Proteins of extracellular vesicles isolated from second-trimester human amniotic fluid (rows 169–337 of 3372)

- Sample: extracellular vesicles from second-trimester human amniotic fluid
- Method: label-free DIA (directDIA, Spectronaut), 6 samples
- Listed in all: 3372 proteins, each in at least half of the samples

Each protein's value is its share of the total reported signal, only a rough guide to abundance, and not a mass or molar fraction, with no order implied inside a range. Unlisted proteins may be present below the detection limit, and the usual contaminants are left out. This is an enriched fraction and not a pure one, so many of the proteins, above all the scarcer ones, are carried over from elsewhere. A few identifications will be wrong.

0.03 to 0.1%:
symbol	accession	annotated in
ACSL4	O60488	mitochondrion and peroxisome
ACTN4	O43707	nucleus and cytoplasm
AHNAK	Q09666	nucleus
ALDH1A1	P00352	cytoplasm and cytosol
ALDH3B1	P43353	cell membrane
ALDOA	P04075	cytoplasm and myofibril
ALPP	P05187	cell membrane
ANKS4B	Q8N8V4	cell projection and microvillus
ANO6	Q4KMQ2	cell membrane
APOA2	P02652	secreted
APOA4	P06727	secreted
APOC1	P02654	secreted
APOD	P05090	secreted
APOE	P02649	secreted and extracellular space
APRT	P07741	cytoplasm
ARF4	P18085	Golgi and membrane
ARHGDIA	P52565	cytoplasm
ARPC4	P59998	cytoplasm and cytoskeleton
ASAH2	Q9NR71	cell membrane and membrane raft
ATP1A1	P05023	cell membrane and basolateral cell membrane
ATP1B1	P05026	cell membrane and apical cell membrane
ATP8B1	O43520	cell membrane and apical cell membrane
BAIAP2L1	Q9UHR4	cytoplasm and cytoskeleton
BROX	Q5VW32	nucleus
C9	P02748	secreted and target cell membrane
CA4	P22748	cell membrane
CAB39	Q9Y376	cytoplasm
CACNA2D2	Q9NY47	membrane
CALM1/CALM2/CALM3	P0DP23	cytoplasm and cytoskeleton
CCDC88C	Q9P219	cytoplasm and cell junction
CD47	Q08722	cell membrane
CD59	P13987	cell membrane and secreted
CD82	P27701	cell membrane and cytoplasmic vesicle
CDHR2	Q9BYE9	apical cell membrane and cell projection
CEACAM5	P06731	cell membrane and apical cell membrane
CEACAM7	Q14002	cell membrane and apical cell membrane
CHMP2A	O43633	late endosome membrane and nucleus
CHMP4B	Q9H444	cytoplasm and cytosol
CHMP5	Q9NZZ3	cytoplasm and cytosol
CIB1	Q99828	membrane and cell membrane
CKB	P12277	cytoplasm and cytosol
CLDN3	O15551	cell junction and tight junction
CLDN4	O14493	cell junction and tight junction
CLIC3	O95833	nucleus and membrane
CLIC5	Q9NZA1	cytoplasm and cytoskeleton
CNDP2	Q96KP4	cytoplasm
CNP	P09543	membrane and melanosome
COL15A1	P39059	secreted and extracellular space
CP	P00450	secreted
CPB2	Q96IY4	secreted
CPM	P14384	cell membrane
CPNE3	O75131	nucleus and cytoplasm
CPNE8	Q86YQ8	
CSTB	P04080	cytoplasm and nucleus
CYSTM1	Q9H1C7	membrane
EHD3	Q9NZN3	recycling endosome membrane and cell membrane
ENPP3	O14638	cell membrane and apical cell membrane
ENPP7	Q6UWV6	cell membrane
EPHB2	P29323	cell membrane and cell projection
EPS8L1	Q8TE68	cytoplasm
EVPL	Q92817	cell junction and desmosome
FOLR1	P15328	cell membrane and apical cell membrane
FYN	P06241	cytoplasm and nucleus
GLIPR2	Q9H4G4	Golgi
GNA13	Q14344	cell membrane and melanosome
GNAI1	P63096	nucleus and cytoplasm
GNAI3	P08754	cytoplasm and cell membrane
GNAS	P63092	cell membrane
GNB1	P62873	
GNG5	P63218	cell membrane
GP2	P55259	zymogen granule membrane and secreted
GSN	P06396	cytoplasm and cytoskeleton
GSTO1	P78417	cytoplasm and cytosol
H2BC12/H2BC12L/H2BC5/…	O60814	nucleus and chromosome
H3C1/H3-4/H3C15	P68431	nucleus and chromosome
HRAS	P01112	cell membrane and Golgi
HSP90AA1	P07900	nucleus and cytoplasm
HSP90AB1	P08238	cytoplasm and melanosome
HTRA1	Q92743	cell membrane and secreted
HTRA3	P83110	secreted
IDH1	O75874	cytoplasm and cytosol
IGFBP3	P17936	secreted and nucleus
IGKC	P01834	secreted and cell membrane
IL1RAP	Q9NPH3	cell membrane and secreted
ITGAV	P06756	cell membrane and cell junction
ITIH2	P19823	secreted
JUP	P14923	cell junction and adherens junction
KRAS	P01116	cell membrane and endomembrane system
LDHB	P07195	cytoplasm and mitochondrion
LGALS3BP	Q08380	secreted and extracellular space
LYPD2	Q6UXB3	cell membrane
MAMDC4	Q6UXC1	membrane
MAN1A1	P33908	Golgi
MDH1	P40925	cytoplasm and cytosol
MSLN	Q13421	cell membrane and Golgi
MVB12A	Q96EY5	cytoplasm and nucleus
MYL6	P60660	
MYO15B	Q96JP2	cytoplasm
MYO1C	O00159	cytoplasm and nucleus
MYO1D	O94832	cytoplasm and perikaryon
MYO6	A0A1Y0BRN3	
NAALAD2	Q9Y3Q0	cell membrane
NEK7	Q8TDX7	nucleus and cytoplasm
PACSIN3	Q9UKS6	cytoplasm and cell membrane
PAEP	P09466	secreted
PDCD6	O75340	endoplasmic reticulum and cytoplasmic vesicle
PLB1	Q6P1J6	apical cell membrane
PLCB3	Q01970	cytoplasm and membrane
PLG	P00747	secreted
PLSCR1	O15162	cell membrane and nucleus
PLTP	P55058	secreted and nucleus
PRDX2	P32119	cytoplasm
PRKAR2A	P13861	cytoplasm and cell membrane
PTK7	Q13308	membrane and cell junction
PTTG1IP	P53801	membrane and cytoplasm
QSOX1	O00391	Golgi and secreted
RAB10	P61026	cytoplasmic vesicle membrane and Golgi
RAB5B	P61020	cell membrane and early endosome membrane
RAN	P62826	nucleus and cytoplasm
RPSA	P08865	cell membrane and cytoplasm
S100A6	P06703	nucleus and cytoplasm
SERPINC1	P01008	secreted and extracellular space
SLC13A2	Q13183	apical cell membrane
SLC26A2	P50443	cell membrane and apical cell membrane
SLC2A5	P22732	apical cell membrane and cell membrane
SLC3A2	P08195	apical cell membrane and cell membrane
SLC46A1	Q96NT5	cell membrane and apical cell membrane
SLC5A6	Q9Y289	cell membrane and apical cell membrane
SLC5A9	Q2M3M2	cell membrane
SLCO4C1	Q6ZQN7	basolateral cell membrane
SMPDL3B	Q92485	secreted and cell membrane
SNAP23	O00161	cell membrane and synapse
SNX18	Q96RF0	endomembrane system and endosome membrane
SPON2	Q9BUD6	secreted and extracellular space
SRC	P12931	cell membrane and mitochondrion
SRI	P30626	cytoplasm and sarcoplasmic reticulum membrane
STXBP2	Q15833	
SULT2A1	Q06520	cytoplasm
TF	P02787	secreted
TGFBI	Q15582	secreted and extracellular space
TGM2	P21980	cytoplasm and cytosol
TMC4	A0A087WVI4	
TMC5	Q6UXY8	membrane
TMEM30A	Q9NV96	membrane and cell membrane
TMEM30B	Q3MIR4	cell membrane
TMPRSS11B	Q86T26	cell membrane
TNXB	A0A3B3ISX9	
TOLLIP	Q9H0E2	cytoplasm and endosome
TPI1	P60174	cytoplasm
TREH	O43280	cell membrane
TUBB	P07437	cytoplasm and cytoskeleton
TUBB4B	P68371	cytoplasm and cytoskeleton
UBE2D2	P62837	
UPK3BL1/UPK3BL2	B0FP48	membrane
USH1C	Q9Y6N9	cytoplasm and cytosol
VAT1	Q99536	cytoplasm and mitochondrion
VPS25	Q9BRG1	cytoplasm and endosome membrane
VPS28	Q9UK41	cell membrane and late endosome membrane
VPS37B	Q9H9H4	late endosome membrane
VPS4A	Q9UN37	late endosome membrane and midbody
VTA1	Q9NP79	cytoplasm and endosome membrane
WDR1	O75083	cytoplasm and cytoskeleton
YWHAB	P31946	cytoplasm and melanosome
YWHAG	P61981	cytoplasm and cytosol

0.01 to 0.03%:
gene	accession	annotated in
C4B	P0C0L5	secreted and synapse
ISLR	O14498	secreted
LASP1	Q14847	cytoplasm and cell cortex
LYN	P07948	cell membrane and nucleus
PGAM1	P18669	